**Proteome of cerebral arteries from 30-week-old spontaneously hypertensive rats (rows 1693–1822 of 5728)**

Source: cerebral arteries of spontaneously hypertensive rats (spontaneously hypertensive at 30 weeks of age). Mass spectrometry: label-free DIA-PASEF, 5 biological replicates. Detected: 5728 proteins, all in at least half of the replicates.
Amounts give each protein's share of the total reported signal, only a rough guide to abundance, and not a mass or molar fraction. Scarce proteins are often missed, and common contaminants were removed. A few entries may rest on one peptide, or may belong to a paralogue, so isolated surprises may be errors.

| Rank | Symbol | Description | Share (%) |
| --- | --- | --- | --- |
| 1693 | Cstb | Cystatin-B | 0.011 |
| 1694 | Sec23ip |  | 0.011 |
| 1695 | Strap | Serine-threonine kinase receptor-associated protein | 0.011 |
| 1696 | Sgta | Small glutamine-rich tetratricopeptide repeat-containing protein alpha | 0.011 |
| 1697 | Tpd52l2 | Tumor protein D54 | 0.011 |
| 1698 | Fabp3 | Fatty acid-binding protein, heart | 0.011 |
| 1699 | Snx1 | Sorting nexin-1 | 0.011 |
| 1700 | Oxsr1 | Serine/threonine-protein kinase OSR1 | 0.011 |
| 1701 | Efemp2 |  | 0.011 |
| 1702 | Rhot1 | Mitochondrial Rho GTPase | 0.011 |
| 1703 | Ltbp1 | Latent-transforming growth factor beta-binding protein 1 | 0.011 |
| 1704 | Col1a2 | Collagen alpha-2(I) chain | 0.011 |
| 1705 | Gcat |  | 0.011 |
| 1706 | Asl | Argininosuccinate lyase | 0.011 |
| 1707 | Pam | Peptidylglycine alpha-amidating monooxygenase | 0.011 |
| 1708 | Nfs1 | Cysteine desulfurase | 0.011 |
| 1709 | Pgm3 |  | 0.011 |
| 1710 | Pfdn6 |  | 0.011 |
| 1711 | Ppm1b | Protein phosphatase 1B | 0.011 |
| 1712 | Cab39 |  | 0.011 |
| 1713 | Plekho2 |  | 0.011 |
| 1714 | Ruvbl2 |  | 0.011 |
| 1715 | Retsat | All-trans-retinol 13,14-reductase | 0.011 |
| 1716 | Rnf31 |  | 0.011 |
| 1717 | Arf6 | ADP-ribosylation factor 6 | 0.011 |
| 1718 | Ccdc90b | Coiled-coil domain-containing protein 90B, mitochondrial | 0.011 |
| 1719 | Adpgk |  | 0.011 |
| 1720 | Dock11 |  | 0.011 |
| 1721 | Rbm39 |  | 0.011 |
| 1722 | Gphn | Gephyrin | 0.011 |
| 1723 | Prkcb | Protein kinase C beta type | 0.011 |
| 1724 | Hpx | Hemopexin | 0.011 |
| 1725 | Ola1 | Obg-like ATPase 1 | 0.011 |
| 1726 | Rpl6 | Large ribosomal subunit protein eL6 | 0.011 |
| 1727 | Upp1 |  | 0.011 |
| 1728 | Cobll1 |  | 0.011 |
| 1729 | Asmtl |  | 0.011 |
| 1730 | Memo1 | Protein MEMO1 | 0.011 |
| 1731 | Smg1 |  | 0.011 |
| 1732 | Fxr2 |  | 0.011 |
| 1733 | Eftud2 |  | 0.011 |
| 1734 | Hmgcs2 | Hydroxymethylglutaryl-CoA synthase, mitochondrial | 0.011 |
| 1735 | Afap1 | Actin filament-associated protein 1 | 0.011 |
| 1736 | Hddc2 |  | 0.011 |
| 1737 | Cdc42ep1 | Cdc42 effector protein 1 | 0.011 |
| 1738 | Osmr | Oncostatin-M-specific receptor subunit beta | 0.011 |
| 1739 | Lin7c | Protein lin-7 homolog C | 0.011 |
| 1740 | Snrpa1 |  | 0.011 |
| 1741 | Cryl1 | Lambda-crystallin homolog | 0.011 |
| 1742 | Washc5 |  | 0.011 |
| 1743 | Slc12a2 |  | 0.011 |
| 1744 | Fmr1 | Fragile X messenger ribonucleoprotein 1 | 0.011 |
| 1745 | Hyi |  | 0.011 |
| 1746 | Atxn2l |  | 0.011 |
| 1747 | Ano1 |  | 0.011 |
| 1748 | C3 | Complement C3 | 0.011 |
| 1749 | Mrpl12 |  | 0.011 |
| 1750 | Cds2 | Phosphatidate cytidylyltransferase 2 | 0.011 |
| 1751 | Lmf2 | Lipase maturation factor 2 | 0.011 |
| 1752 | Nup133 |  | 0.011 |
| 1753 | Rhob | Rho-related GTP-binding protein RhoB | 0.011 |
| 1754 | Epb41l1 | Band 4.1-like protein 1 | 0.011 |
| 1755 | Ankrd13a |  | 0.011 |
| 1756 | Mthfs |  | 0.011 |
| 1757 | Clptm1l |  | 0.01 |
| 1758 | Dclk1 | Serine/threonine-protein kinase DCLK1 | 0.01 |
| 1759 | Slit3 | Slit homolog 3 protein | 0.01 |
| 1760 | Nup98 | Nuclear pore complex protein Nup98-Nup96 | 0.01 |
| 1761 | Slc27a3 |  | 0.01 |
| 1762 | Wdfy1 |  | 0.01 |
| 1763 | Rps3 | Small ribosomal subunit protein uS3 | 0.01 |
| 1764 | Dap3 |  | 0.01 |
| 1765 | Eif3k |  | 0.01 |
| 1766 | C19h1orf198 | DUF4706 domain-containing protein | 0.01 |
| 1767 | Erlin2 | Erlin-2 | 0.01 |
| 1768 | Ccdc86 | Coiled-coil domain-containing protein 86 | 0.01 |
| 1769 | Ehbp1l1 |  | 0.01 |
| 1770 | Cpox | Oxygen-dependent coproporphyrinogen-III oxidase, mitochondrial | 0.01 |
| 1771 | Psmc4 | 26S proteasome regulatory subunit 6B | 0.01 |
| 1772 | Pcbp1 |  | 0.01 |
| 1773 | Rab3a | Ras-related protein Rab-3A | 0.01 |
| 1774 | LOC120096235 |  | 0.01 |
| 1775 | Coq8b | Atypical kinase COQ8B, mitochondrial | 0.01 |
| 1776 | Mag | Myelin-associated glycoprotein | 0.01 |
| 1777 | Lrrc47 |  | 0.01 |
| 1778 | Necap1 | Adaptin ear-binding coat-associated protein 1 | 0.01 |
| 1779 | Cntn1 | Contactin-1 | 0.01 |
| 1780 | Ghitm | Growth hormone-inducible transmembrane protein | 0.01 |
| 1781 | Gpx4 | Phospholipid hydroperoxide glutathione peroxidase | 0.01 |
| 1782 | Abce1 |  | 0.01 |
| 1783 | Tmod2 | Tropomodulin-2 | 0.01 |
| 1784 | Cldn11 | Claudin-11 | 0.01 |
| 1785 | AC132020.1 | 28S ribosomal protein S36, mitochondrial | 0.01 |
| 1786 | Afap1l2 |  | 0.01 |
| 1787 | Bag6 | Large proline-rich protein BAG6 | 0.01 |
| 1788 | Ttc27 |  | 0.01 |
| 1789 | Ctss | Cathepsin S | 0.01 |
| 1790 | Nt5dc3 |  | 0.01 |
| 1791 | Atp2a3 | Sarcoplasmic/endoplasmic reticulum calcium ATPase 3 | 0.01 |
| 1792 | Wbp2 | WW domain-binding protein 2 | 0.01 |
| 1793 | Timm9 | Mitochondrial import inner membrane translocase subunit Tim9 | 0.01 |
| 1794 | Nars1 |  | 0.01 |
| 1795 | ENSRNOG00000066660 |  | 0.01 |
| 1796 | Tmem33 | Transmembrane protein 33 | 0.01 |
| 1797 | Eef1e1 |  | 0.01 |
| 1798 | Actbl2 |  | 0.01 |
| 1799 | Cyp20a1 | Cytochrome P450 20A1 | 0.01 |
| 1800 | Pspc1 | Paraspeckle component 1 | 0.01 |
| 1801 | Ubxn4 | UBX domain-containing protein 4 | 0.01 |
| 1802 | Fubp1 | Far upstream element-binding protein 1 | 0.01 |
| 1803 | Rps6ka3 |  | 0.01 |
| 1804 | Cdkn2c |  | 0.01 |
| 1805 | Gss | Glutathione synthetase | 0.01 |
| 1806 | Asrgl1 | Isoaspartyl peptidase/L-asparaginase | 0.01 |
| 1807 | Ube2d3 | Ubiquitin-conjugating enzyme E2 D3 | 0.01 |
| 1808 | Thumpd1 |  | 0.01 |
| 1809 | Ndufa1 |  | 0.01 |
| 1810 | Hyal2 | Hyaluronidase-2 | 0.01 |
| 1811 | Inpp5k |  | 0.01 |
| 1812 | Pcyox1l |  | 0.01 |
| 1813 | Sorl1 | Sortilin-related receptor | 0.01 |
| 1814 | Git2 | ARF GTPase-activating protein GIT2 | 0.01 |
| 1815 | Mrpl27 |  | 0.01 |
| 1816 | Usp9x |  | 0.01 |
| 1817 | Gnl1 | Guanine nucleotide-binding protein-like 1 | 0.01 |
| 1818 | Serpinb1a | Leukocyte elastase inhibitor A | 0.01 |
| 1819 | Slc25a46 | Mitochondrial outer membrane protein SLC25A46 | 0.01 |
| 1820 | Pdlim4 | PDZ and LIM domain protein 4 | 0.01 |
| 1821 | Arih1 |  | 0.01 |
| 1822 | Tinagl1 | Tubulointerstitial nephritis antigen-like | 0.01 |